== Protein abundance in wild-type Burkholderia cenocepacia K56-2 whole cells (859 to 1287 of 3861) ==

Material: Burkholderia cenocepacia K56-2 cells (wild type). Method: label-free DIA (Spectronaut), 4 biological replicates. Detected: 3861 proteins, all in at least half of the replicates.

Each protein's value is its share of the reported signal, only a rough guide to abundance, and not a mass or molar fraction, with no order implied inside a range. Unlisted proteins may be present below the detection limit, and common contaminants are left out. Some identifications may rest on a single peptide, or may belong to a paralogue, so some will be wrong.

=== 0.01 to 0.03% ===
Id	Protein name
443592478	tRNA (guanine-N(7)-)-methyltransferase
443592737	tryptophan synthase, beta subunit
443592962	TIGR00730 family protein
443593685	adenylyl-sulfate kinase
443593910	SpoVR family protein
443594662	hypothetical protein BURCENK562V_2283, partial
443595074	ABC transporter, ATP-binding domain protein, partial
443595532	ParB-like protein
443595877	molybdenum cofactor synthesis domain protein
443599970	ankyrin repeat protein
443600037	oxidative stress regulatory protein OxyR
443602138	ABC transporter, ATP-binding protein
443602686	secondary thiamine-phosphate synthase enzyme
443603138	phosphoribosyl-AMP cyclohydrolase
443603512	riboflavin biosynthesis protein RibF
443604409	class I glutamine amidotransferase
443605321	enoyl-CoA hydratase/isomerase family protein
accA	Acetyl-coenzyme A carboxylase carboxyl transferase subunit alpha
anmK	Anhydro-N-acetylmuramic acid kinase
B4E561	oxidoreductase, FAD/FMN dependent
B4E562	SET domain protein
B4E568	transcriptional regulator, AsnC family
B4E583	CobQ/CobB/MinD/ParA nucleotide binding domain protein
B4E5A3	GDSL-like protein
B4E5E1	translation initiation factor IF-1
B4E5G5	exopolyphosphatase
B4E5H1	PF10052 family protein
B4E5H3	peptidase, M23 family
B4E5N7	acetolactate synthase, large subunit, biosynthetic type
B4E5P5	transcriptional regulator, TetR family
B4E5P6	TIGR00730 family protein
B4E5R2	oxidoreductase, zinc-binding dehydrogenase family protein
B4E5S4	PF04320 family protein
B4E5U3	shikimate dehydrogenase
B4E5U6	UDP-N-acetylmuramate:L-alanyl-gamma-D-glutamyl-meso-diaminopimelate ligase
B4E5Z0	cytochrome C
B4E624	ABC transporter, ATP-binding protein
B4E629	STAS domain protein
B4E6D5	DNA polymerase III, alpha subunit
B4E6D9	membrane-bound lysozyme-inhibitor of C-type lysozyme
B4E6E2	META domain protein
B4E6F6	ATPases
B4E6H2	aminotransferase, class I/II
B4E6H3	endoribonuclease L-PSP
B4E6N7	flagellar basal body-associated protein FliL
B4E6Q4	stringent starvation protein B
B4E6Q6	ABC transporter, substrate-binding protein, family 3
B4E6S0	type VI secretion-associated protein, ImpA family
B4E6S1	OmpA family protein, partial
B4E6T4	Methyltransferase domain-containing protein
B4E6V0	metallopeptidase family M24
B4E6W4	flavin reductase
B4E6W7	uracil-DNA glycosylase
B4E707	SirA-like protein
B4E710	sigma factor regulatory protein, FecR/PupR family, partial
B4E712	putative lipoprotein
B4E7E4	glyoxalase-like domain protein
B4E7E6	AlkA N-terminal domain protein
B4E7H5	thioesterase family protein
B4E7J9	DNA-binding protein
B4E7V7	peptide deformylase
B4E7Z0	response regulator receiver domain protein
B4E850	RNA methyltransferase, TrmH family, group 3
B4E8D8	ParA/MinD ATPase-like protein
B4E8G1	EVE domain protein
B4E8L7	flagellar regulator YcgR
B4E8Q7	diguanylate cyclase (GGDEF) domain protein
B4E8V7	PF06073 family protein
B4E8X6	PF10042 family protein
B4E8Y5	peptidyl-prolyl cis-trans isomerase, FKBP-type
B4E8Z4	NOL1/NOP2/sun domain protein
B4E926	aldehyde dehydrogenase (NAD) family protein
B4E949	nitronate monooxygenase
B4E968	sulfate ABC transporter, sulfate-binding protein
B4E998	ornibactin receptor OrbA
B4E9A8	cobalamin biosynthesis protein CobW
B4E9H8	pirin family protein
B4E9I5	selenium binding protein (SBP56)
B4E9M3	metallo-beta-lactamase domain protein
B4E9P9	Mce related protein
B4E9Q0	PF03886 family protein, partial
B4E9Q3	alpha/beta hydrolase family protein
B4E9U0	nitronate monooxygenase
B4E9X3	YCII-related domain-containing protein
B4E9Y0	PGDYG protein
B4E9Z7	periplasmic solute-binding family protein
B4EA15	response regulator receiver domain protein
B4EA20	phosphoribosylaminoimidazole carboxylase, ATPase subunit
B4EA30	GAF domain protein
B4EA42	sigma-54 interaction domain protein
B4EA47	GTP-binding protein Era
B4EA57	glutamate--cysteine ligase
B4EA58	glutathione synthase
B4EA61	phosphoenolpyruvate-protein phosphotransferase
B4EA65	rhodanese-like protein
B4EA66	glutaredoxin 3
B4EAF1	phosphoserine phosphatase SerB
B4EAJ5	pseudouridine synthase, RluA family
B4EAK5	LUD domain-containing protein
B4EAK8	protein CreA
B4EAM3	dihydrofolate reductase
B4EAP0	transcriptional regulator, AsnC family
B4EAQ6	signal recognition particle-docking protein FtsY
B4EAQ7	RNA methyltransferase, RsmD family
B4EAR5	outer membrane lipoprotein LolB, partial
B4EAS4	RNA polymerase sigma-54 factor
B4EAS5	branched-chain amino acid ABC transporter
B4EAS9	sugar isomerase, KpsF/GutQ family
B4EAT4	formyltetrahydrofolate deformylase
B4EAT6	excinuclease ABC, A subunit
B4EAW1	HflC-like protein
B4EAW7	PF09976 family protein
B4EAX4	23S rRNA 5-methyluridine methyltransferase
B4EAX7	RNA polymerase sigma factor RpoS
B4EB10	MoeA N-terminal region (domain I and II)
B4EB17	DegT/DnrJ/EryC1/StrS aminotransferase family protein
B4EB27	replicative DNA helicase
B4EB35	bifunctional protein RfaE, domain I
B4EB36	nucleotide sugar dehydrogenase
B4EB44	chorismate mutase
B4EB79	FAD binding domain protein
B4EB86	amidase
B4EB89	adenosine deaminase
B4EBB5	alanine racemase, N-terminal domain protein
B4EBC0	threonine ammonia-lyase, biosynthetic
B4EBC6	SCP-2 sterol transfer family protein
B4EBC8	thiopurine S-methyltransferase
B4EBE4	phosphotransferase enzyme family protein
B4EBF5	glycine--tRNA ligase, alpha subunit
B4EBF8	transporter associated domain protein
B4EBG0	metalloprotein, YbeY family
B4EBG7	HAD hydrolase, family IA, variant 3
B4EBI8	Exported protein
B4EBJ4	glycine cleavage T-protein
B4EBL1	BolA-like protein
B4EBL4	phosphoribosylformylglycinamidine synthase
B4EBM6	MarR family protein
B4EBN8	putative chorismate mutase
B4EBS6	glucose-6-phosphate dehydrogenase
B4EBW0	putative gamma-glutamyltransferase
B4EBW5	cytochrome C
B4EBZ6	SnoaL-like domain-containing protein
B4EBZ7	lipopolysaccharide heptosyltransferase II
B4EC33	NADP oxidoreductase coenzyme F420-dependent
B4ECB5	coproporphyrinogen dehydrogenase
B4ECE4	sugar O-acyltransferase, sialic acid O-acetyltransferase NeuD family
B4ECL1	luciferase family oxidoreductase, group 1
B4ECM7	di-trans,poly-cis-decaprenylcistransferase
B4ECN8	chromosome segregation protein SMC
B4ECP2	transcriptional regulator, Spx/MgsR family
B4ECP4	(glutamine-N5) methyltransferase, ribosomal protein L3-specific
B4ECP6	glutathione peroxidase
B4ECQ3	DUF1853 family protein
B4ECQ7	acyl CoA-binding protein
B4ECR3	malate synthase A
B4ECS4	dTDP-4-dehydrorhamnose 3,5-epimerase
B4ECS5	glucose-1-phosphate thymidylyltransferase
B4ECS6	dTDP-glucose 4,6-dehydratase
B4ECT6	putative phosphomethylpyrimidine kinase
B4ECV9	DSBA-like thioredoxin domain protein
B4ECZ3	ABC transporter, ATP-binding protein
B4ECZ7	arginine N-succinyltransferase
B4ED06	redoxin
B4ED82	EthD domain-containing protein
B4ED99	Lipoprotein
B4EDB5	ferredoxin, 2Fe-2S type, ISC system
B4EDI1	2-amino-4-hydroxy-6-hydroxymethyldihydropteridine diphosphokinase
B4EDI2	deoxynucleoside kinase
B4EDI3	3-methyl-2-oxobutanoate hydroxymethyltransferase
B4EDL4	DNA-binding helix-turn-helix protein
B4EDS6	FeS cluster assembly scaffold IscU
B4EDS7	cysteine desulfurase IscS
B4EDT1	putative iron-sulfur cluster-binding protein
B4EDT2	cysteine-rich domain protein
B4EE02	hydrolase, carbon-nitrogen family
B4EE08	ATP:cob(I)alamin adenosyltransferase
B4EE14	pyrroline-5-carboxylate reductase
B4EE61	chemotaxis protein CheZ
B4EE88	BON domain protein
B4EEE8	flavin reductase-like domain protein
B4EEN9	Exported protein
B4EEP0	Fe2+ transport protein
B4EEQ8	putative aminotransferase
B4EER1	glutathione S-transferase, C-terminal domain protein
B4EER4	acyl-CoA dehydrogenase, C-terminal domain protein
B4EEY2	ribonuclease
B4EF17	acetaldehyde dehydrogenase 2
B4EF25	alginate lyase
B4EFA9	HpcH/HpaI aldolase/citrate lyase family protein
B4EFD1	carbohydrate-selective porin, OprB family
B4EFD9	acetyltransferase, GNAT family
B4EFF2	SPFH domain/Band 7 family protein
B4EFM2	3-demethylubiquinone-9 3-methyltransferase domain protein
B4EFM8	formate dehydrogenase accessory protein FdhE
B4EFY6	Putative zinc-finger domain-containing protein
B4EFY9	ParB-like protein
B4EG02	tartrate dehydrogenase
B4EG39	putative serine O-acetyltransferase
B4EGE8	PF04314 family protein
B4EGI5	3-oxoadipate enol-lactonase
B4EGR0	haloacid dehalogenase, type II
B4EGS2	PF11199 family protein
B4EGU2	TonB-dependent receptor
B4EH42	acyl-CoA dehydrogenase, C-terminal domain protein
B4EH65	Phosphatase
B4EH75	malate dehydrogenase (quinone)
B4EHB9	prolyl aminopeptidase
B4EHC4	phosphonopyruvate decarboxylase
B4EHM2	aminotransferase, class III
B4EHU9	gamma-glutamyltransferase
B4EI17	NAD-binding protein
B4EI81	PF08681 family protein
B4EIB0	phosphate acetyl/butyryl transferase
B4EIC7	C4-type zinc finger protein, DksA/TraR family
B4EIH4	gram-negative porin
B4EII8	inclusion body protein
B4EII9	inclusion body protein
B4EIJ7	enoyl-CoA hydratase/isomerase family protein
B4EIM9	Membrane protein
B4EIQ7	DUF4426 domain-containing protein
B4EIV4	5'/3'-nucleotidase SurE
B4EIW5	thioredoxin domain protein
B4EJA1	glyoxalase-like domain protein
B4EJC8	gram-negative porin
B4EJJ2	PF12085 family protein
B4EJJ3	methyl-accepting chemotaxis protein signaling domain protein
B4EJK9	putative UDP-N-acetylglucosamine 1-carboxyvinyltransferase
B4EK01	aldehyde dehydrogenase (NAD) family protein
B4EK07	BON domain protein
B4EK11	FAD dependent oxidoreductase
B4EK35	four helix bundle sensory module for signal transduction
B4EK54	serine/threonine dehydratase
B4EK82	cold-shock DNA-binding domain protein
B4EK95	PF11937 family protein
B4EKG2	putative phosphate acetyltransferase
B4EKG7	alanine-glyoxylate amino-transferase
B4EKV8	methyl-accepting chemotaxis protein II
B4EKX2	methylisocitrate lyase
B4EL22	MreB/Mbl domain protein
B4EL53	acetyltransferase, GNAT family
B4ELG0	CS1 type fimbrial major subunit
B4ELG7	KR domain protein
B4ELU8	gram-negative porin
B4EM09	squalene-hopene cyclase
B4EM81	methyl-accepting chemotaxis protein signaling domain protein
B4EML2	Rieske [2Fe-2S] domain protein
B4EML9	acetolactate synthase
B4EMN1	riboflavin synthase, alpha subunit
B4EMP8	YCII-related domain-containing protein
B4EMR1	transcription elongation factor GreA/GreB, C-terminal domain protein
B4EN19	phosphorylase domain protein
B4EN53	TonB-dependent siderophore receptor
B4EP30	Uncharacterized protein
B4EPB5	Rieske [2Fe-2S] domain protein
B4EPC5	acetyl-CoA C-acetyltransferase
B4EPD4	HD domain protein
B4EPI0	Nitroreductase
B4EPL0	Fic/DOC family protein
B4EPV8	endoribonuclease L-PSP
B4EPX0	ABC transporter, ATP-binding protein, partial
B4EPZ1	LysR substrate binding domain protein
B4EQD0	ParB-like protein
B4EQD1	CobQ/CobB/MinD/ParA nucleotide binding domain protein
B4EQJ4	diguanylate cyclase (GGDEF) domain protein
BCAL0599	Putative aminotransferase
BCAL0690	Ferritin
BCAL1300	Uncharacterized protein
BCAL2097	Cell division protein ZipA
BCAL2240	HutG protein
BCAL2953	Putative prephenate dehydrogenase
BCAL2969a	Uncharacterized protein
BCAL3060	NADP oxidoreductase
BCAM0319	Putative universal stress protein
BCAM0886	LysR family regulatory protein
BCAM0996	Putative peptidoglycan-binding membrane protein
BCAM1490	PilZ domain-containing protein
BCAM1726	Putative exported protein
BCAM1735	Putative oxidoreductase
BCAM2736	Phage tail protein
BCAM2829	Putative VacJ family lipoprotein
BCAS0201	Putative FAD dependent oxidoreductase
BCAS0242	Solute-binding protein family 3/N-terminal domain-containing protein
BCAS0717	NB-ARC domain-containing protein
BceJ2315_23480	Probable transcriptional regulatory protein BceJ2315_23480
BceJ2315_26980	UPF0434 protein BceJ2315_26980
dapE	Succinyl-diaminopimelate desuccinylase
dxr	1-deoxy-D-xylulose 5-phosphate reductoisomerase
fmt	Methionyl-tRNA formyltransferase
gabD	Putative succinate-semialdehyde dehydrogenase
ggt1	Gamma-glutamyltransferase 1
gyrA	DNA gyrase subunit A
hemF	Oxygen-dependent coproporphyrinogen-III oxidase
hisE	Phosphoribosyl-ATP pyrophosphatase
hisG	ATP phosphoribosyltransferase
hisP	Histidine ABC transporter ATP-binding protein
htpX	Protease HtpX homolog
ihfB	Integration host factor subunit beta
kynB	Kynurenine formamidase
ligA	DNA ligase
moaC	Cyclic pyranopterin monophosphate synthase
mutS	DNA mismatch repair protein MutS
nadK	NAD kinase
nuoB	NADH-quinone oxidoreductase subunit B
panC	Pantothenate synthetase
panD	Aspartate 1-decarboxylase
ppnP	Pyrimidine/purine nucleoside phosphorylase
psd	Phosphatidylserine decarboxylase proenzyme
purA	Adenylosuccinate synthetase
putA	Bifunctional protein PutA
pyrD	Dihydroorotate dehydrogenase (quinone)
queA	S-adenosylmethionine:tRNA ribosyltransferase-isomerase
rbfA	Ribosome-binding factor A
rimO	Ribosomal protein uS12 methylthiotransferase RimO
rimP	Ribosome maturation factor RimP
rlmE	Ribosomal RNA large subunit methyltransferase E
rnc1	Ribonuclease 3
rsmH	Ribosomal RNA small subunit methyltransferase H
trpA	Tryptophan synthase alpha chain
trpF	N-(5'-phosphoribosyl)anthranilate isomerase
wbxF	Glycosyltransferase

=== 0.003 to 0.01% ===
Id	Description
443598779	hypothetical protein BURCENK562V_0589
443599093	transglycosylase SLT domain protein
443599922	glycosyltransferase, group 1 family protein
443600639	phosphoenolpyruvate carboxylase
443601408	phosphoenolpyruvate mutase
443603989	oxidoreductase molybdopterin-binding domain protein
443604738	LysR substrate binding domain protein
astE	Succinylglutamate desuccinylase
B4E5F5	dihydropteroate synthase
B4E5Y0	mutator mutT protein
B4E6B8	pirin family protein
B4E6I2	ABC transporter, ATP-binding protein
B4E6J7	UDP-N-acetylmuramoyl-L-alanyl-D-glutamate--2,6-diaminopimelate ligase
B4E6Q9	PF09850 family protein
B4E6T2	DUF1508 domain-containing protein
B4E6V2	HAD hydrolase, family IA, variant 3 domain protein
B4E6W3	peptidase, M61 glycyl aminopeptidase family protein
B4E7G6	Thioesterase superfamily protein
B4E7W2	Exported protein
B4E825	response regulator receiver domain protein
B4E8B2	PF04339 family protein
B4E8C2	heme biosynthesis-associated TPR protein
B4E8C7	DNA-binding protein
B4E8V8	nitrite/sulfite reductase, 4Fe-4S iron-sulfur cluster-binding domain protein
B4E8Z0	nicotinate-nucleotide diphosphorylase (carboxylating)
B4E9M0	KR domain protein
B4E9P1	bifunctional protein RfaE, domain II
B4E9Q2	respiratory-chain NADH dehydrogenase 24 Kd subunit domain protein
B4E9X2	YbaK/proline--tRNA ligase associated domain protein
B4EA18	GDSL-like protein
B4EA90	ABC transporter substrate binding protein
B4EAE3	Lipocalin-like domain-containing protein
B4EAE9	zinc-binding alcohol dehydrogenase family protein
B4EAG4	pseudouridine synthase, RluA family
B4EAK1	FR47-like protein
B4EAQ5	maleylacetoacetate isomerase
B4EAR0	histidinol-phosphate transaminase
B4EAY0	5'/3'-nucleotidase SurE
B4EB50	phosphoglycolate phosphatase, bacterial
B4EB90	guanine deaminase
B4EBC2	histidine triad domain protein
B4EBD4	transcriptional regulator, TetR family
B4EBF3	D,D-heptose 1,7-bisphosphate phosphatase
B4EBG1	PhoH family protein
B4EBM5	glycerate kinase
B4EBQ0	putative coproporphyrinogen dehydrogenase
B4EBR2	acetyltransferase, GNAT family
B4EBV9	transcriptional regulator, DeoR family
B4EBW1	Ferritin
B4ECK9	pyridoxal kinase
B4ED74	tetratricopeptide repeat protein
B4ED94	PHP domain protein
B4EDB0	single-stranded-DNA-specific exonuclease RecJ
B4EDG2	glycosyltransferase WcbB
B4EDM1	alpha/beta hydrolase family protein
B4EDX2	Histidine utilization protein HutD
B4EDZ6	ferrochelatase
B4EE13	pyridoxal phosphate enzyme, YggS family
B4EE39	THUMP domain protein
B4EE78	pyridoxamine 5'-phosphate oxidase family protein
B4EEF1	branched-chain alpha-keto acid dehydrogenase subunit E2
B4EEH7	malonate decarboxylase, alpha subunit
B4EEN2	transport energizing protein, ExbD/TolR family
B4EEN4	pirin family protein
B4EEQ1	PF11062 family protein
B4EER0	enoyl-CoA hydratase/isomerase family protein
B4EET0	histidine phosphatase superfamily (branch 1)
B4EEV5	phosphogluconate dehydratase
B4EFD8	PF07866 family protein
B4EFS6	amidohydrolase family protein
B4EFY8	VirC1 protein
B4EG07	patatin phospholipase
B4EGD6	Uncharacterized protein
B4EHL9	2-isopropylmalate synthase
B4EHW3	polyphosphate kinase 2
B4EHZ8	ABC transporter, quaternary amine uptake transporter family, substrate-binding protein
B4EI16	AP endonuclease, family 2
B4EIW9	BetR domain protein
B4EJ11	amidohydrolase family protein
B4EJ19	Exported protein
B4EJK4	MltA-interacting protein MipA
B4EKQ1	Lipoprotein
B4EL54	Crocagin biosynthetic protein CgnE/B domain-containing protein
B4ELD6	4-hydroxy-3-methylbut-2-enyl diphosphate reductase
B4EMK5	muconolactone delta-isomerase
B4EN65	2-dehydropantoate 2-reductase
B4EP01	3-hydroxybutyryl-CoA dehydrogenase
B4EPY4	Porin
BCAL0353	Putative membrane protein
BCAL0618	PfkB family carbohydrate kinase
BCAL1662	Putative methyl-accepting chemotaxis protein
BCAM0272	Putative acetyltransferase-GNAT family
BCAM0832	Putative Dyd-type peroxidase family protein
BCAM0988	Putative exported protein
BCAS0646A	Putative DNA-binding protein
BceJ2315_63650	NAD(P)H dehydrogenase (quinone)
betA	Oxygen-dependent choline dehydrogenase
cysS	Cysteine--tRNA ligase
dtd	D-aminoacyl-tRNA deacylase
gatC	Aspartyl/glutamyl-tRNA(Asn/Gln) amidotransferase subunit C
hutI	Imidazolonepropionase
ispF	2-C-methyl-D-erythritol 2,4-cyclodiphosphate synthase
lpxB	Lipid-A-disaccharide synthase
mgsA	Methylglyoxal synthase
paaH	3-hydroxybutyryl-CoA dehydrogenase
proB	Glutamate 5-kinase
pth	Peptidyl-tRNA hydrolase
ruvB	Holliday junction branch migration complex subunit RuvB
trhO	tRNA uridine(34) hydroxylase